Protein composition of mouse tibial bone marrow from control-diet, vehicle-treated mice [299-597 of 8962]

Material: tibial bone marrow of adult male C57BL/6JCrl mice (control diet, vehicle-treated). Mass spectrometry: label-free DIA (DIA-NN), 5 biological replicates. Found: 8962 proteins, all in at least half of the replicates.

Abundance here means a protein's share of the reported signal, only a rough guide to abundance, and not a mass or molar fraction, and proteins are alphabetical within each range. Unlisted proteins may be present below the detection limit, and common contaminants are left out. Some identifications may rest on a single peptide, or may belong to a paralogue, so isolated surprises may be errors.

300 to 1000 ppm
Actn1 (Alpha-actinin-1) [Q7TPR4]; Actn2 (Alpha-actinin-2) [Q9JI91]; Anxa2 (Annexin A2) [P07356]; Arpc1b (Actin-related protein 2/3 complex subunit 1B) [Q9WV32]; Atp5pb (ATP synthase peripheral stalk subunit b, mitochondrial) [Q9CQQ7]; Atp5po (ATP synthase peripheral stalk subunit OSCP, mitochondrial) [Q9DB20]; Canx (Calnexin) [P35564]; Cct8 (T-complex protein 1 subunit theta) [P42932]; Cdc42 (Cell division control protein 42 homolog) [P60766]; Cltc (Clathrin heavy chain 1) [Q68FD5]; Copa (Coatomer subunit alpha) [Q8CIE6]; Cox5a (Cytochrome c oxidase subunit 5A, mitochondrial) [P12787]; Cox5b (Cytochrome c oxidase subunit 5B, mitochondrial) [P19536]; Ctsz (Cathepsin Z) [Q9WUU7]; Ear1 (Eosinophil cationic protein 1) [P97426]; Eef1d (Elongation factor 1-delta) [A0A0R4J1E2]; Fga (Fibrinogen alpha chain) [E9PV24]; Fgb (Fibrinogen beta chain) [Q8K0E8]; G6pdx (Glucose-6-phosphate 1-dehydrogenase X) [Q00612]; Gnb2 (Guanine nucleotide-binding protein G(I)/G(S)/G(T) subunit beta-2) [P62880]; Gsn (Gelsolin) [P13020]; Gstp1 (Glutathione S-transferase P 1) [P19157]; Hint1 (Adenosine 5'-monophosphoramidase HINT1) [P70349]; Hmbs (Porphobilinogen deaminase) [P22907].
Hnrnpab (Heterogeneous nuclear ribonucleoprotein A/B) [Q99020]; Hnrnpc (Heterogeneous nuclear ribonucleoproteins C1/C2) [Q9Z204]; Hnrnpm (Heterogeneous nuclear ribonucleoprotein M) [Q9D0E1]; Hpx (Hemopexin) [Q91X72]; Itgam (Integrin alpha M) [E9Q604]; Itgb2 (Integrin beta-2) [P11835]; Lbr (Delta(14)-sterol reductase LBR) [Q3U9G9]; Mybpc2 (Myosin-binding protein C, fast-type) [Q5XKE0]; Myl12a (Myosin, light chain 12A, regulatory, non-sarcomeric) [Q6ZWQ9]; Nono (Non-POU domain-containing octamer-binding protein) [Q99K48]; Ostf1 (Osteoclast-stimulating factor 1) [Q62422]; Pa2g4 (Proliferation-associated protein 2G4) [P50580]; Pabpc1 (Polyadenylate-binding protein 1) [P29341]; Pcbp2 (Poly(rC)-binding protein 2) [Q61990]; Pgam2 (Phosphoglycerate mutase 2) [O70250]; Ppib (Peptidyl-prolyl cis-trans isomerase B) [P24369]; Ppp1ca (Serine/threonine-protein phosphatase PP1-alpha catalytic subunit) [P62137]; Prdx6 (Peroxiredoxin-6) [Q6GT24]; Psma4 (Proteasome subunit alpha type-4) [Q9R1P0]; Psme1 (Proteasome activator complex subunit 1) [P97371]; Rab1b (Ras-related protein Rab-1B) [Q9D1G1]; Rab5a (Ras-related protein Rab-5A) [Q9CQD1]; Rab8a (Ras-related protein Rab-8A) [P55258]; Rac1 (Ras-related C3 botulinum toxin substrate 1) [P63001].
Rbbp7 (Histone-binding protein RBBP7) [Q60973]; Rbm3 (RNA-binding protein 3) [O89086]; Retnlg (Resistin-like gamma) [Q8K426]; Rhog (Rho-related GTP-binding protein RhoG) [P84096]; Rnf213 (E3 ubiquitin-protein ligase RNF213) [E9Q555]; Rpl35 (Large ribosomal subunit protein uL29) [Q6ZWV7]; Rpl36a (Large ribosomal subunit protein eL42) [P83882]; Rpl5 (Large ribosomal subunit protein uL18) [P47962]; Rps12 (Small ribosomal subunit protein eS12) [P63323]; Rps21 (Small ribosomal subunit protein eS21) [Q9CQR2]; Rps27 (Small ribosomal subunit protein eS27) [Q6ZWU9]; Rps29 (Small ribosomal subunit protein uS14) [P62274]; Rps5 (Small ribosomal subunit protein uS7) [P97461]; Serpina1b (Alpha-1-antitrypsin 1-2) [P22599]; Snrpd3 (Small nuclear ribonucleoprotein Sm D3) [P62320]; Snrpe (Small nuclear ribonucleoprotein E) [P62305]; Srsf3 (Serine/arginine-rich splicing factor 3) [P84104]; Srsf6 (Serine/arginine-rich splicing factor 6) [Q3TWW8]; Syncrip (Heterogeneous nuclear ribonucleoprotein Q) [Q7TMK9]; Tmpo (Lamina-associated polypeptide 2, isoforms alpha/zeta) [Q61033]; Tnni2 (Troponin I, fast skeletal muscle) [P13412]; Uba1 (Ubiquitin-like modifier-activating enzyme 1) [Q02053]; Vat1 (Synaptic vesicle membrane protein VAT-1 homolog) [Q62465]; Vdac2 (Non-selective voltage-gated ion channel VDAC2) [Q60930].
Ywhah (14-3-3 protein eta) [P68510].

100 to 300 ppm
Abracl (Costars family protein ABRACL) [Q4KML4]; Acp1 (Low molecular weight phosphotyrosine protein phosphatase) [Q9D358]; Ahcy (Adenosylhomocysteinase) [P50247]; Ak1 (Adenylate kinase isoenzyme 1) [Q9R0Y5]; Ak2 (Adenylate kinase 2, mitochondrial) [Q9WTP6]; Akr1e2 (1,5-anhydro-D-fructose reductase) [Q9DCT1]; Aldoc (Fructose-bisphosphate aldolase C) [P05063]; Alox5 (Polyunsaturated fatty acid 5-lipoxygenase) [P48999]; Alox5ap (Arachidonate 5-lipoxygenase-activating protein) [P30355]; Alyref (THO complex subunit 4) [O08583]; Anp32e (Acidic leucine-rich nuclear phosphoprotein 32 family member E) [P97822]; Anxa3 (Annexin A3) [O35639]; Anxa6 (Annexin) [F8WIT2]; Ap2b1 (AP-2 complex subunit beta) [Q9DBG3]; Apoa2 (Apolipoprotein A-II) [P09813]; Arf1 (ADP-ribosylation factor 1) [P84078]; Arf5 (ADP-ribosylation factor 5) [P84084]; Atic (Bifunctional purine biosynthesis protein ATIC) [Q9CWJ9].
Atox1 (Copper transport protein ATOX1) [O08997]; Atp5f1c (ATP synthase F(1) complex subunit gamma, mitochondrial) [Q91VR2]; Atp5f1d (ATP synthase F(1) complex subunit delta, mitochondrial) [Q9D3D9]; Atp5me (ATP synthase F(0) complex subunit e, mitochondrial) [Q06185]; Atp5mf (ATP synthase F(0) complex subunit f, mitochondrial) [P56135]; Atp5pf (ATP synthase peripheral stalk subunit F6, mitochondrial) [P97450]; B2m (Beta-2-microglobulin) [P01887]; Baz2a (Bromodomain adjacent to zinc finger domain, 2A) [A0A1W2P6X9]; Blvra (Biliverdin reductase A) [Q9CY64]; Btf3 (Transcription factor BTF3) [Q64152]; C3 (Complement C3) [P01027]; Capza2 (F-actin-capping protein subunit alpha-2) [P47754]; Cavin2 (Caveolae-associated protein 2) [Q63918]; Ccnt1 (Cyclin-T1) [Q9QWV9]; Cct2 (T-complex protein 1 subunit beta) [P80314]; Cct3 (T-complex protein 1 subunit gamma) [P80318]; Cct4 (T-complex protein 1 subunit delta) [P80315]; Cct5 (T-complex protein 1 subunit epsilon) [P80316].
Cct6a (T-complex protein 1 subunit zeta) [P80317]; Cct7 (T-complex protein 1 subunit eta) [P80313]; Cd63 (CD63 antigen) [P41731]; Cd68 (Macrosialin) [P31996]; Cdk13 (Cyclin-dependent kinase 13) [Q69ZA1]; Ces1c (Carboxylesterase 1C) [P23953]; Ckap4 (Cytoskeleton-associated protein 4) [Q8BMK4]; Ckb (Creatine kinase B-type) [Q04447]; Clec16a (Protein CLEC16A) [Q80U30]; Clta (Clathrin light chain) [B1AWE0]; Cmpk1 (UMP-CMP kinase) [Q9DBP5]; Cndp2 (Cytosolic non-specific dipeptidase) [Q9D1A2]; Cnn2 (Calponin-2) [Q08093]; Col1a1 (Collagen alpha-1(I) chain) [P11087]; Col1a2 (Collagen alpha-2(I) chain) [Q01149]; Coro1b (Coronin-1B) [Q9WUM3]; Cox6b1 (Cytochrome c oxidase subunit 6B1) [P56391]; Cox6c (Cytochrome c oxidase subunit 6C) [Q9CPQ1].
Cpox (Oxygen-dependent coproporphyrinogen-III oxidase, mitochondrial) [P36552]; Ctse (Cathepsin E) [P70269]; Cyba (Cytochrome b-245 light chain) [Q61462]; Cybb (NADPH oxidase 2) [Q61093]; Cyrib (CYFIP-related Rac1 interactor B) [Q921M7]; Dars1 (Aspartate--tRNA ligase, cytoplasmic) [Q922B2]; Ddost (Dolichyl-diphosphooligosaccharide--protein glycosyltransferase 48 kDa subunit) [O54734]; Ddx3x (ATP-dependent RNA helicase DDX3X) [Q62167]; Dek (Protein DEK) [Q7TNV0]; Dnm2 (Dynamin-2) [P39054]; Ear2 (Eosinophil cationic protein 2) [P97425]; Ehd4 (EH domain-containing protein 4) [Q9EQP2]; Eif2s1 (Eukaryotic translation initiation factor 2 subunit 1) [Q6ZWX6]; Eif3a (Eukaryotic translation initiation factor 3 subunit A) [P23116]; Elob (Elongin-B) [P62869]; Erp29 (Endoplasmic reticulum resident protein 29) [P57759]; Etf1 (Eukaryotic peptide chain release factor subunit 1) [Q8BWY3]; Ezr (Ezrin) [P26040].
Fabp3 (Fatty acid-binding protein, heart) [P11404]; Fabp5 (Fatty acid-binding protein 5) [Q05816]; Fbl (rRNA 2'-O-methyltransferase fibrillarin) [P35550]; Fen1 (Flap endonuclease 1) [Q91Z50]; Fgg (Fibrinogen gamma chain) [Q8VCM7]; Fh (Fumarate hydratase, mitochondrial) [P97807]; Flot2 (Flotillin-2) [Q60634]; Frrs1 (Ferric-chelate reductase 1) [A0A0G2JFP4]; Fundc2 (FUN14 domain-containing protein 2) [Q9D6K8]; Fus (RNA-binding protein FUS) [P56959]; Glo1 (Lactoylglutathione lyase) [Q9CPU0]; Glod4 (Glyoxalase domain-containing protein 4) [Q9CPV4]; Glud1 (Glutamate dehydrogenase 1, mitochondrial) [P26443]; Gmfg (Glia maturation factor gamma) [Q9ERL7]; Gsto1 (Glutathione S-transferase omega-1) [O09131]; H1-3 (Histone H1.3) [P43277]; H2-D1 (Histocompatibility 2, D region locus 1) [G3UZP7]; H2-K1 (H-2 class I histocompatibility antigen, K-B alpha chain) [P01901].
H2bu2/H2bc26 (H2B.U histone 2) [Q9D2U9]; Hadha (Trifunctional enzyme subunit alpha, mitochondrial) [Q8BMS1]; Hadhb (Trifunctional enzyme subunit beta, mitochondrial) [Q99JY0]; Hdac1 (Histone deacetylase 1) [O09106]; Hdgf (Heparin binding growth factor) [A0AA74KSY4]; Hk3 (Hexokinase-3) [Q3TRM8]; Hmgb3 (High mobility group protein B3) [O54879]; Hmox1 (Heme oxygenase 1) [P14901]; Hnrnpa0 (Heterogeneous nuclear ribonucleoprotein A0) [Q9CX86]; Hnrnph3 (Heterogeneous nuclear ribonucleoprotein H3) [D3YWT1]; Hnrnpl (Heterogeneous nuclear ribonucleoprotein L) [G5E924]; Hprt1 (Hypoxanthine-guanine phosphoribosyltransferase) [P00493]; Hspa4 (Heat shock 70 kDa protein 4) [Q3U2G2]; Idh2 (Isocitrate dehydrogenase [NADP], mitochondrial) [P54071]; Igtp (Immunity-related GTPase family M protein 3) [Q9DCE9]; Inhca (Inhibitor of carbonic anhydrase) [Q9DBD0]; Iqgap1 (Ras GTPase-activating-like protein IQGAP1) [Q9JKF1]; Itgad (Integrin alpha-D) [Q3V0T4].
Khdrbs1 (KH domain-containing, RNA-binding, signal transduction-associated protein 1) [Q60749]; Khsrp (Far upstream element-binding protein 2) [Q3U0V1]; Kpnb1 (Importin subunit beta-1) [P70168]; Lamp1 (Lysosome-associated membrane glycoprotein 1) [P11438]; Lamp2 (Lysosome-associated membrane glycoprotein 2) [P17047]; Lasp1 (LIM and SH3 domain protein 1) [Q61792]; Lgals3 (Galectin-3) [P16110]; Lman2 (Vesicular integral-membrane protein VIP36) [Q9DBH5]; Lrrc59 (Leucine-rich repeat-containing protein 59) [Q922Q8]; Lrrc7 (Leucine-rich repeat-containing protein 7) [Q80TE7]; Lsp1 (Lymphocyte-specific protein 1) [P19973]; Map2k6 (Dual specificity mitogen-activated protein kinase kinase 6) [P70236]; Mapk1 (Mitogen-activated protein kinase 1) [P63085]; Mapk3 (Mitogen-activated protein kinase 3) [Q63844]; Mcm2 (DNA replication licensing factor MCM2) [P97310]; Mcm3 (DNA replication licensing factor MCM3) [P25206]; Mcm5 (DNA replication licensing factor MCM5) [P49718]; Mcm6 (DNA replication licensing factor MCM6) [P97311].
Mgst1 (Microsomal glutathione S-transferase 1) [Q91VS7]; Mmp8 (Neutrophil collagenase) [O70138]; Mtatp8 (ATP synthase F(0) complex subunit 8) [P03930]; Mthfd1 (C-1-tetrahydrofolate synthase, cytoplasmic) [Q922D8]; Mug1 (Murinoglobulin-1) [P28665]; Myh2 (Myosin-2) [G3UW82]; Myh3 (Myosin-3) [P13541]; Myh7 (Myosin-7) [Q91Z83]; Myh8 (Myosin-8) [P13542]; Myl9 (Myosin regulatory light polypeptide 9) [Q9CQ19]; Myo1g (Unconventional myosin-Ig) [Q5SUA5]; Nap1l1 (Nucleosome assembly protein 1-like 1) [P28656]; Ncapd3 (Condensin-2 complex subunit D3) [Q6ZQK0]; Ncf1 (Neutrophil cytosol factor 1) [Q09014]; Nutf2 (Nuclear transport factor 2) [P61971]; Ola1 (Obg-like ATPase 1) [Q9CZ30]; Otub1 (Ubiquitin thioesterase OTUB1) [Q7TQI3]; Pabpc4 (Polyadenylate-binding protein) [Q6PHQ9].
Paics (Bifunctional phosphoribosylaminoimidazole carboxylase/phosphoribosylaminoimidazole succinocarboxamide synthetase) [Q9DCL9]; Parp14 (Protein mono-ADP-ribosyltransferase PARP14) [Q2EMV9]; Pdia6 (Protein disulfide-isomerase A6) [Q3TML0]; Pebp1 (Phosphatidylethanolamine-binding protein 1) [P70296]; Pgls (6-phosphogluconolactonase) [Q9CQ60]; Pglyrp1 (Peptidoglycan recognition protein 1) [O88593]; Phb1 (Prohibitin 1) [P67778]; Phb2 (Prohibitin-2) [O35129]; Phgdh (D-3-phosphoglycerate dehydrogenase) [Q61753]; Plek (Pleckstrin) [Q9JHK5]; Pnkp (Bifunctional polynucleotide phosphatase/kinase) [Q9JLV6]; Ppp2r1a (Serine/threonine-protein phosphatase 2A 65 kDa regulatory subunit A alpha isoform) [Q76MZ3]; Prcp (Lysosomal Pro-X carboxypeptidase) [Q7TMR0]; Prdx3 (Thioredoxin-dependent peroxide reductase, mitochondrial) [P20108]; Prps2 (Ribose-phosphate pyrophosphokinase 2) [Q9CS42]; Prss34 (Mast cell protease-11) [Q80UR4]; Psma1 (Proteasome subunit alpha type-1) [Q9R1P4]; Psma2 (Proteasome subunit alpha type-2) [P49722].
Psma5 (Proteasome subunit alpha type-5) [Q9Z2U1]; Psma6 (Proteasome subunit alpha type-6) [Q9QUM9]; Psma7 (Proteasome subunit alpha type-7) [Q9Z2U0]; Psmb2 (Proteasome subunit beta type-2) [Q9R1P3]; Psmb3 (Proteasome subunit beta type-3) [Q9R1P1]; Psmb4 (Proteasome subunit beta type-4) [P99026]; Ptges3 (Prostaglandin E synthase 3) [Q9R0Q7]; Ptpn6 (Tyrosine-protein phosphatase non-receptor type 6) [P29351]; Pygl (Glycogen phosphorylase, liver form) [Q9ET01]; Rab11b (Ras-related protein Rab-11B) [P46638]; Rab7a (Ras-related protein Rab-7a) [P51150]; Ranbp1 (Ran-specific GTPase-activating protein) [P34022]; Rbmx (RNA-binding motif protein, X chromosome) [Q9WV02]; Rcc2 (Protein RCC2) [Q8BK67]; Rnf114 (E3 ubiquitin-protein ligase RNF114) [Q9ET26]; Rpl30 (Large ribosomal subunit protein eL30) [P62889]; Rpl38 (Large ribosomal subunit protein eL38) [Q9JJI8]; Rpl39 (Large ribosomal subunit protein eL39) [P62892].
Rpn1 (Dolichyl-diphosphooligosaccharide--protein glycosyltransferase subunit 1) [Q91YQ5]; Rps17 (Small ribosomal subunit protein eS17) [P63276]; Rps24 (Small ribosomal subunit protein eS24) [P62849]; Rsu1 (Ras suppressor protein 1) [Q01730]; S100a4 (Protein S100-A4) [P07091]; Samhd1 (Deoxynucleoside triphosphate triphosphohydrolase SAMHD1) [Q60710]; Scp2 (Sterol carrier protein 2) [P32020]; Sdha (Succinate dehydrogenase [ubiquinone] flavoprotein subunit, mitochondrial) [Q8K2B3]; Serpinb6 (Serpin B6) [Q60854]; Set (Protein SET) [Q9EQU5]; Snrpb (Small nuclear ribonucleoprotein-associated protein B) [P27048]; Snrpd1 (Small nuclear ribonucleoprotein Sm D1) [P62315]; Snrpd2 (Small nuclear ribonucleoprotein Sm D2) [P62317]; Snx3 (Sorting nexin-3) [Q78ZM0]; Sox6 (Transcription factor SOX-6) [P40645]; Sp140 (Sp140 nuclear body protein) [Q6NSQ5]; Sri (Sorcin) [Q6P069]; Srp72 (Signal recognition particle subunit SRP72) [F8VQC1].
Srsf1 (Serine/arginine-rich splicing factor 1) [Q6PDM2]; Srsf7 (Serine/arginine-rich splicing factor 7) [Q8BL97]; Ssr1 (Translocon-associated protein subunit alpha) [Q9CY50]; Stip1 (Stress-induced-phosphoprotein 1) [Q60864]; Stom (Stomatin) [P54116]; Sub1 (Activated RNA polymerase II transcriptional coactivator p15) [P11031]; Sun2 (SUN domain-containing protein 2) [Q8BJS4]; Taf15 (TAF15 RNA polymerase II, TATA box binding protein (TBP)-associated factor) [Q8BQ46]; Tardbp (TAR DNA-binding protein 43) [Q921F2]; Tcp1 (T-complex protein 1 subunit alpha) [P11983]; Tfg (TFG protein) [Q9Z1A1]; Tfrc (Transferrin receptor protein 1) [Q62351]; Thbs1 (Thrombospondin-1) [P35441]; Tm9sf2 (Transmembrane 9 superfamily member 2) [P58021]; Tma7 (Translation machinery-associated protein 7) [Q8K003]; Tnnt3 (Troponin T, fast skeletal muscle) [Q9QZ47]; Tpm4 (Tropomyosin alpha-4 chain) [Q6IRU2]; Tra2b (Transformer-2 protein homolog beta) [P62996].
Ube2d2b (Ubiquitin-conjugating enzyme E2 D2B) [Q6ZWY6]; Ube2i (SUMO-conjugating enzyme UBC9) [P63280]; Ube2l3 (Ubiquitin-conjugating enzyme E2 L3) [P68037]; Ube2v2 (Ubiquitin-conjugating enzyme E2 variant 2) [Q9D2M8]; Usp14 (Ubiquitin carboxyl-terminal hydrolase 14) [Q9JMA1]; Vars1 (Valine--tRNA ligase) [Q9Z1Q9]; Vtn (Vitronectin) [P29788]; Ywhab (14-3-3 protein beta/alpha) [Q9CQV8]; Ywhag (14-3-3 protein gamma) [P61982]; Zyx (Zyxin) [Q62523].